**Activated RNA polymerase II transcriptional coactivator p15 (SUB1), Sus scrofa**

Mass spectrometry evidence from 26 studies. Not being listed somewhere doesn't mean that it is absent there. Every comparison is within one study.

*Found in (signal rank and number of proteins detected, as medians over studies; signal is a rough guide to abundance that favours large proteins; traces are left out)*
- pituitary gland  rank 240 of 6400 (1 study)
- lung  rank 160 of 2800 (2 studies, 32 to 300)
- peripheral blood mononuclear cells  rank 220 of 2800 (1 study)
- cecum  rank 240 of 3500 (1 study)
- proximal colon  rank 270 of 3500 (1 study)
- airway leukocytes  rank 310 of 2400 (1 study)
- anterior pituitary cells  rank 520 of 6400 (1 study)
- lung  rank 420 of 4200 (2 studies, 370 to 480)
- pancreatic ductal organoids  rank 640 of 8300 (1 study)
- duodenum  rank 440 of 3500 (1 study)
- endometrium  rank 660 of 5100 (1 study)
- longissimus dorsi muscle  rank 780 of 5100 (1 study)
- lung lower lobe  rank 710 of 3200 (1 study)
- IPEC-J2 cells (Sus scrofa with Salmonella enterica)  rank 580 of 2100 (1 study)
- lung upper lobe  rank 700 of 2900 (1 study)
- IPEC-J2 cells  rank 670 of 2000 (1 study)
- pancreas  rank 1200 of 6500 (2 studies, 1100 to 1300)
- breast  rank 710 of 2200 (1 study)
- liver  rank 930 of 3700 (2 studies, 630 to 1200)
- fermented sausage (Sus scrofa with Lactococcus lactis)  rank 690 of 1900 (1 study)
- skeletal muscle  rank 920 of 3000 (1 study)
- granulosa cells  rank 1100 of 4300 (1 study)
- kidney  rank 1000 of 3300 (1 study)
- heart left ventricle  rank 1100 of 3500 (1 study)
- heart  rank 1000 of 2400 (1 study)
- cerebral cortex  rank 1600 of 4600 (1 study)
- ileum  rank 1500 of 3300 (1 study)
- caudate nucleus  rank 2400 of 5100 (1 study)
- jejunum  rank 2200 of 3500 (1 study)

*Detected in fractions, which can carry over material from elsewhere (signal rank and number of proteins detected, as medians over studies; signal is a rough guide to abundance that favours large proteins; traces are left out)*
- small intestine, extracellular matrix  rank 160 of 700 (1 study)
- stomach, decellularized extracellular matrix  rank 170 of 660 (1 study)
- small intestine, decellularized extracellular matrix  rank 200 of 730 (1 study)

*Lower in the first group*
- longissimus dorsi muscle of large-body Lijiang pigs | 6 months vs 0 months old, large-body Lijiang pigs | 2.8× (n=3)
- longissimus dorsi muscle of small-body Lijiang pigs | 6 months vs 0 months old, small-body Lijiang pigs | 2.1× (n=3)